Forepaw proteome of 3–4-week-old collagen VII-hypomorphic (RDEB) mice versus wild type

Whole forepaws from 3–4-week-old collagen VII-hypomorphic mice were compared with those of age-matched wild-type mice. The hypomorphic mice model recessive dystrophic epidermolysis bullosa. Reduced collagen VII weakens the anchoring fibrils that hold the epidermis to the dermis, so friction-exposed skin such as the paws blisters repeatedly and progressively scars. At this age scarring of the paws is at a mid stage.

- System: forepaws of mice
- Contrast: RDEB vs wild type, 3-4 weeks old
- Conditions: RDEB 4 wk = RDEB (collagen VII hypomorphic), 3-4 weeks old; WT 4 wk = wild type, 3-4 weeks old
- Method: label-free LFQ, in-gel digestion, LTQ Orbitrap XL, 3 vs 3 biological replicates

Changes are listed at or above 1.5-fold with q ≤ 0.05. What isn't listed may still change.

Of 3453 proteins tested, 162 were higher and 66 lower in “RDEB 4 wk” than in “WT 4 wk”.

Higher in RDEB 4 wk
- Rptn – Repetin  42×, 3/3 agree
- Flg2 – Filaggrin-2  37×, 3/3 agree
- Krt28 – Keratin, type I cytoskeletal 28  35×, 2/2 agree
- Chi3l1 – Chitinase-3-like protein 1  22×, 3/3 agree
- Ctsg – Cathepsin G  19×, 3/3 agree
- Lcn2 – Neutrophil gelatinase-associated lipocalin  19×, 3/3 agree
- Cstdc4 – Cystatin domain containing 4  15×, 3/3 agree
- Rbp2 – Retinol-binding protein 2  13×, 3/3 agree
- Stfa3 – Stefin-3  12×, 3/3 agree
- Gsdmc – Gasdermin-C  11×, 3/3 agree
- Stfa2 – Stefin-2  11×, 3/3 agree
- Clca2  9.5×, 3/3 agree
- Itgb2 – Integrin beta-2  9.1×, 3/3 agree
- Stfa1 – Stefin-1  9×, 3/3 agree
- Basp1 – Brain acid soluble protein 1  8.7×, 3/3 agree
- S100a8 – Protein S100-A8  8.7×, 3/3 agree
- Krt6b – Keratin, type II cytoskeletal 6B  8.6×, 3/3 agree
- Itgam – Integrin alpha-M  8.4×, 3/3 agree
- Ngp – Neutrophilic granule protein  8×, 3/3 agree
- H2-K1 – H-2 class I histocompatibility antigen, K-B alpha chain  8×, 3/3 agree
- Chil3 – Chitinase-like protein 3  7.7×, 3/3 agree
- Mpo – Myeloperoxidase  7.4×, 3/3 agree
- Krt72 – Keratin, type II cytoskeletal 72  7.4×, 2/2 agree
- S100a9 – Protein S100-A9  7.3×, 3/3 agree
- Ltf – Lactotransferrin  7.2×, 3/3 agree
- Ptma – Prothymosin alpha  6.7×, 3/3 agree
- Apob – Apolipoprotein B-100  6.1×, 3/3 agree
- Camp – Cathelicidin antimicrobial peptide  6.1×, 3/3 agree
- Igkv6-13 – Immunoglobulin kappa variable 6-13  6×, 3/3 agree
- Psmb8 – Proteasome subunit beta type-8  5.7×, 3/3 agree
- Krt16 – Keratin, type I cytoskeletal 16  5.6×, 3/3 agree
- Nin – Ninein  5.3×, 2/2 agree
- Ptprc – Receptor-type tyrosine-protein phosphatase C  5.1×, 3/3 agree
- Marcks – Myristoylated alanine-rich C-kinase substrate  4.9×, 3/3 agree
- Gar1 – H/ACA ribonucleoprotein complex subunit 1  4.9×, 3/3 agree
- Rab35 – Ras-related protein Rab-35  4.9×, 3/3 agree
- Apcs – Serum amyloid P-component  4.8×, 3/3 agree
- Arg1 – Arginase-1  4.6×, 3/3 agree
- Lyz2 – Lysozyme C-2  4.5×, 3/3 agree
- Hrnr – Hornerin  4.5×, 3/3 agree
- Spp1 – Osteopontin  4.4×, 3/3 agree
- Casp3 – Caspase-3  4.2×, 3/3 agree
- Cstdc5 – Cystatin domain containing 5  3.9×, 3/3 agree
- H2-D1 – H-2 class I histocompatibility antigen, D-B alpha chain  3.9×, 3/3 agree
- Urah – 5-hydroxyisourate hydrolase  3.7×, 3/3 agree
- Rab10 – Ras-related protein Rab-10  3.7×, 3/3 agree
- Tma7 – Translation machinery-associated protein 7  3.7×, 2/2 agree
- Cstdc6 – Cystatin domain containing 6  3.7×, 2/2 agree
- Cltb – Clathrin light chain B  3.7×, 3/3 agree
- Plcg2 – 1-phosphatidylinositol 4,5-bisphosphate phosphodiesterase gamma-2  3.5×, 3/3 agree
- Fgb – Fibrinogen beta chain  3.4×, 3/3 agree
- Cotl1 – Coactosin-like protein  3.4×, 3/3 agree
- Ube2z – Ubiquitin-conjugating enzyme E2 Z  3.3×, 3/3 agree
- Rpl28 – Large ribosomal subunit protein eL28  3.3×, 3/3 agree
- Rpl36a – Large ribosomal subunit protein eL42  3.3×, 3/3 agree
- Gmfb – Glia maturation factor beta  3.3×, 3/3 agree
- Krt17 – Keratin, type I cytoskeletal 17  3.1×, 3/3 agree
- H1-0 – Histone H1.0  3.1×, 3/3 agree
- Stat1 – Signal transducer and activator of transcription 1  3×, 3/3 agree
- Xdh – Xanthine dehydrogenase/oxidase  3×, 3/3 agree
- Gstt2 – Glutathione S-transferase theta-2  2.9×, 3/3 agree
- Il1rn – Interleukin-1 receptor antagonist protein  2.9×, 3/3 agree
- Rnf213 – E3 ubiquitin-protein ligase RNF213  2.8×, 3/3 agree
- Rab32 – Ras-related protein Rab-32  2.8×, 3/3 agree
- Ca1 – Carbonic anhydrase 1  2.8×, 3/3 agree
- Rras2 – Ras-related protein R-Ras2  2.8×, 3/3 agree
- Cst6 – Cystatin E/M  2.7×, 3/3 agree
- Arhgdib – Rho GDP-dissociation inhibitor 2  2.7×, 3/3 agree
- Krt6a – Keratin, type II cytoskeletal 6A  2.6×, 3/3 agree
- Rab21 – Ras-related protein Rab-21  2.6×, 3/3 agree
- Gbp2 – Guanylate-binding protein 2  2.6×, 3/3 agree
- Ptges3 – Prostaglandin E synthase 3  2.6×, 3/3 agree
- Coro1a – Coronin-1A  2.6×, 3/3 agree
- Rab8a – Ras-related protein Rab-8A  2.5×, 3/3 agree
- Ndufs5 – NADH dehydrogenase [ubiquinone] iron-sulfur protein 5  2.5×, 3/3 agree
- Ubl5 – Ubiquitin-like protein 5  2.5×, 3/3 agree
- Hmgn2 – Non-histone chromosomal protein HMG-17  2.4×, 3/3 agree
- Rpl29 – Large ribosomal subunit protein eL29  2.4×, 3/3 agree
- Myl9 – Myosin regulatory light polypeptide 9  2.4×, 3/3 agree
- Ftl1 – Ferritin light chain 1  2.4×, 3/3 agree
- Gpc1 – Glypican-1  2.4×, 3/3 agree
- Plxdc2 – Plexin domain-containing protein 2  2.4×, 3/3 agree
- Krt14 – Keratin, type I cytoskeletal 14  2.3×, 3/3 agree
- Pgam5 – Serine/threonine-protein phosphatase PGAM5, mitochondrial  2.3×, 3/3 agree
- Rbp1 – Retinol-binding protein 1  2.3×, 3/3 agree
- Calm1 – Calmodulin  2.3×, 3/3 agree
- Lxn – Latexin  2.2×, 3/3 agree
- Ero1a – ERO1-like protein alpha  2.2×, 3/3 agree
- Serpinb3a – Serine (or cysteine) peptidase inhibitor, clade B (ovalbumin), member 3A  2.2×, 3/3 agree
- Eif1ax/Eif1a – Eukaryotic translation initiation factor 1A, X-chromosomal  2.2×, 3/3 agree
- Nme1 – Nucleoside diphosphate kinase A  2.2×, 3/3 agree
- Bag2 – BAG family molecular chaperone regulator 2  2.1×, 3/3 agree
- Abracl – Costars family protein ABRACL  2.1×, 3/3 agree
- Csrp1 – Cysteine and glycine-rich protein 1  2.1×, 3/3 agree
- Ctsb – Cathepsin B  2.1×, 3/3 agree
- Grpel1 – GrpE protein homolog 1, mitochondrial  2×, 3/3 agree
- Epx – Eosinophil peroxidase  2×, 3/3 agree
- Apbb1ip – Amyloid beta A4 precursor protein-binding family B member 1-interacting protein  2×, 3/3 agree
- Psph – Phosphoserine phosphatase  2×, 3/3 agree
- Sec62 – Translocation protein SEC62  2×, 3/3 agree
- Fbln2 – Fibulin-2  2×, 3/3 agree
- Serpinb1a – Leukocyte elastase inhibitor A  2×, 3/3 agree
- Sec61b – Protein transport protein Sec61 subunit beta  1.9×, 3/3 agree
- Cstb – Cystatin-B  1.9×, 3/3 agree
- Lcp1 – Plastin-2  1.9×, 3/3 agree
- Flg2  1.9×, 3/3 agree
- Cd44 – CD44 antigen  1.9×, 3/3 agree
- Aldoa – Fructose-bisphosphate aldolase A  1.9×, 3/3 agree
- Eif6 – Eukaryotic translation initiation factor 6  1.9×, 3/3 agree
- Hprt1 – Hypoxanthine-guanine phosphoribosyltransferase  1.8×, 3/3 agree
- Myl12a – Myosin, light chain 12A, regulatory, non-sarcomeric  1.8×, 3/3 agree
- Rpl26 – Large ribosomal subunit protein uL24  1.8×, 3/3 agree
- Rps9 – Small ribosomal subunit protein uS4  1.7×, 3/3 agree
- Psma5 – Proteasome subunit alpha type-5  1.7×, 3/3 agree
- Krt5 – Keratin, type II cytoskeletal 5  1.6×, 3/3 agree
- Pfn1 – Profilin-1  1.5×, 3/3 agree
- Hspb1 – Heat shock protein beta-1  1.5×, 3/3 agree

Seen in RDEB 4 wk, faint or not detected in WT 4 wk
- Ctss – Cathepsin S  3/3 replicates
- Sprr1a – Cornifin-A  3/3 replicates
- Elane – Neutrophil elastase  3/3 replicates
- Btk – Tyrosine-protein kinase BTK  3/3 replicates
- Nckap1l – Nck-associated protein 1-like  3/3 replicates
- Prtn3 – Myeloblastin  3/3 replicates
- Klk6 – Kallikrein related-peptidase 6  3/3 replicates
- Olfm4 – Olfactomedin-4  3/3 replicates
- Myo1f – Unconventional myosin-If  3/3 replicates
- Tap1 – Antigen peptide transporter 1  3/3 replicates
- Fmnl1 – Formin-like protein 1  3/3 replicates
- Mad1l1 – Mitotic spindle assembly checkpoint protein MAD1  3/3 replicates
- Iigp1 – Interferon-inducible GTPase 1  3/3 replicates
- C5 – Complement C5  3/3 replicates
- Klk13 – Glandular kallikrein KLK13  3/3 replicates
- Hacd3 – Very-long-chain (3R)-3-hydroxyacyl-CoA dehydratase 3  3/3 replicates
- Vps16 – Vacuolar protein sorting-associated protein 16 homolog  3/3 replicates
- Fkbp5 – Peptidyl-prolyl cis-trans isomerase FKBP5  3/3 replicates
- Sigmar1 – Sigma non-opioid intracellular receptor 1  3/3 replicates
- Cybb – NADPH oxidase 2  3/3 replicates
- Chlsn – Cholesin  3/3 replicates
- Cd177 – CD177 antigen  3/3 replicates
- Rbx1 – E3 ubiquitin-protein ligase RBX1  3/3 replicates
- Stat2 – Signal transducer and activator of transcription 2  3/3 replicates
- Csta3 – Cystatin A family member 3  3/3 replicates
- Pgap1 – GPI inositol-deacylase  3/3 replicates
- Tnfaip8l2 – Tumor necrosis factor alpha-induced protein 8-like protein 2  3/3 replicates
- Rhoc – Rho-related GTP-binding protein RhoC  3/3 replicates
- Synpo – Synaptopodin  3/3 replicates
- C1qa – Complement C1q subcomponent subunit A  3/3 replicates
- Polr2j – DNA-directed RNA polymerase II subunit RPB11  3/3 replicates
- Golga7 – Golgin subfamily A member 7  3/3 replicates
- Heatr1 – HEAT repeat-containing protein 1  3/3 replicates
- Selenot – Thioredoxin reductase-like selenoprotein T  3/3 replicates
- Ppm1b – Protein phosphatase 1B  3/3 replicates
- Gadd45gip1 – Large ribosomal subunit protein mL64  3/3 replicates
- Ppp4c – Serine/threonine-protein phosphatase 4 catalytic subunit  3/3 replicates
- Brix1 – Ribosome biogenesis protein BRX1 homolog  3/3 replicates
- Rrp12 – RRP12-like protein  3/3 replicates
- Tprg1 – Tumor protein p63-regulated gene 1 protein  3/3 replicates
- Nmes1 – Normal mucosa of esophagus-specific gene 1 protein  3/3 replicates
- Arfip2 – Arfaptin-2  3/3 replicates
- Comtd1 – Catechol O-methyltransferase domain-containing protein 1  3/3 replicates
- Psmd10 – 26S proteasome non-ATPase regulatory subunit 10  3/3 replicates
- Pdcd11 – Protein RRP5 homolog  3/3 replicates

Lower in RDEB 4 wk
- Col7a1 – Collagen alpha-1(VII) chain  110×, 2/2 agree
- Coch – Cochlin  11×, 3/3 agree
- Krt24 – Keratin, type I cytoskeletal 24  8.4×, 3/3 agree
- Atox1 – Copper transport protein ATOX1  7.4×, 3/3 agree
- Krt9 – Keratin, type I cytoskeletal 9  7.2×, 3/3 agree
- Cnn1 – Calponin-1  6.7×, 3/3 agree
- Cryl1 – Lambda-crystallin homolog  5.5×, 3/3 agree
- Apoa2 – Apolipoprotein A-II  5.5×, 3/3 agree
- Ndufb1 – NADH dehydrogenase [ubiquinone] 1 beta subcomplex subunit 1  5.4×, 3/3 agree
- Krtap19-5 – Keratin-associated protein 19-5  5.3×, 3/3 agree
- Tnnt1 – Troponin T, slow skeletal muscle  5×, 3/3 agree
- Tmsb10 – Thymosin beta-10  4.7×, 2/2 agree
- Scgb2b27 – ABPBG27  4.2×, 2/2 agree
- Ano6 – Anoctamin-6  4.1×, 2/2 agree
- Lsm6 – U6 snRNA-associated Sm-like protein LSm6  3.6×, 3/3 agree
- Scgb2b26 – ABPBG26  3.6×, 3/3 agree
- Tnnc1 – Troponin C, slow skeletal and cardiac muscles  3.5×, 3/3 agree
- Cab39l – Calcium-binding protein 39-like  3×, 3/3 agree
- H2bu2/H2bc26/H2bc21 – H2B.U histone 2  2.9×, 3/3 agree
- Hnrnph3 – Heterogeneous nuclear ribonucleoprotein H3  2.8×, 3/3 agree
- Krt15 – Keratin, type I cytoskeletal 15  2.8×, 3/3 agree
- Cdk5rap3 – CDK5 regulatory subunit-associated protein 3  2.7×, 3/3 agree
- Eif4a2 – Eukaryotic initiation factor 4A-II  2.7×, 3/3 agree
- Tbl2 – Transducin beta-like protein 2  2.7×, 3/3 agree
- Stub1 – E3 ubiquitin-protein ligase CHIP  2.7×, 3/3 agree
- Q91V76 – Ester hydrolase C11orf54 homolog  2.7×, 3/3 agree
- Ndufab1 – Acyl carrier protein, mitochondrial  2.6×, 3/3 agree
- Tst – Thiosulfate sulfurtransferase  2.6×, 3/3 agree
- Krt2 – Keratin, type II cytoskeletal 2 epidermal  2.6×, 3/3 agree
- Klk5 – Kallikrein c  2.5×, 3/3 agree
- Ube2v1 – Ubiquitin-conjugating enzyme E2 variant 1  2.4×, 3/3 agree
- Papss2 – Bifunctional 3'-phosphoadenosine 5'-phosphosulfate synthase 2  2.4×, 3/3 agree
- Micos13 – MICOS complex subunit MIC13  2.3×, 3/3 agree
- Ttr – Transthyretin  2.2×, 3/3 agree
- Cst3 – Cystatin-C  2.2×, 3/3 agree
- Plin1 – Perilipin-1  2.2×, 3/3 agree
- Nagk – N-acetyl-D-glucosamine kinase  2.2×, 3/3 agree
- Lrrc59 – Leucine-rich repeat-containing protein 59  2.1×, 3/3 agree
- Pck2 – Phosphoenolpyruvate carboxykinase [GTP], mitochondrial  2.1×, 3/3 agree
- Alad – Delta-aminolevulinic acid dehydratase  2.1×, 3/3 agree
- Kplce – KPRP N-terminal and LCE C-terminal like protein  2×, 3/3 agree
- Nqo1 – NAD(P)H dehydrogenase [quinone] 1  2×, 3/3 agree
- Praf2 – PRA1 family protein 2  2×, 3/3 agree
- Inpp1 – Inositol polyphosphate 1-phosphatase  2×, 3/3 agree
- Cdk1 – Cyclin-dependent kinase 1  2×, 3/3 agree
- Krt8 – Keratin, type II cytoskeletal 8  1.9×, 3/3 agree
- Lpp – Lipoma-preferred partner homolog  1.9×, 3/3 agree
- Serpinf1 – Pigment epithelium-derived factor  1.9×, 3/3 agree
- Ehd2 – EH domain-containing protein 2  1.8×, 3/3 agree
- P4ha2 – Prolyl 4-hydroxylase subunit alpha-2  1.8×, 3/3 agree
- Tom1 – Target of Myb1 membrane trafficking protein  1.8×, 3/3 agree
- Anxa8 – Annexin A8  1.7×, 3/3 agree
- Fkbp11 – Peptidyl-prolyl cis-trans isomerase FKBP11  1.7×, 3/3 agree
- Pitpna – Phosphatidylinositol transfer protein alpha isoform  1.7×, 3/3 agree

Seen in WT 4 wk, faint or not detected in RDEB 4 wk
- Nub1 – NEDD8 ultimate buster 1  3/3 replicates
- Scrn3 – Secernin-3  3/3 replicates
- Serpinb9 – Leukocyte elastase inhibitor  3/3 replicates
- S100a1 – Protein S100-A1  3/3 replicates
- Lig3 – DNA ligase 3  3/3 replicates
- Exoc8 – Exocyst complex component 8  3/3 replicates
- Lsm5 – U6 snRNA-associated Sm-like protein LSm5  3/3 replicates
- Fahd2a – Oxaloacetate tautomerase Fahd2a, mitochondrial  3/3 replicates
- Mccc2 – Methylcrotonoyl-CoA carboxylase beta chain, mitochondrial  3/3 replicates
- Ldah – Lipid droplet-associated hydrolase  3/3 replicates
- Hsd3b3 – 3 beta-hydroxysteroid dehydrogenase/Delta 5-->4-isomerase type 3  3/3 replicates
- Apoc2 – Apolipoprotein C-II  3/3 replicates

Collagen VII is strongly reduced, as expected of the model. Many neutrophil granule and inflammatory proteins are higher in the hypomorphic paws, among them myeloperoxidase, lactotransferrin, cathelicidin, S100-A8/A9 and integrin alpha-M/beta-2; neutrophil elastase and myeloblastin were detected only in those paws. Wound-type epidermal proteins such as keratin 6B, repetin, filaggrin-2 and cornifin-A also rise, consistent with repeated blistering and repair.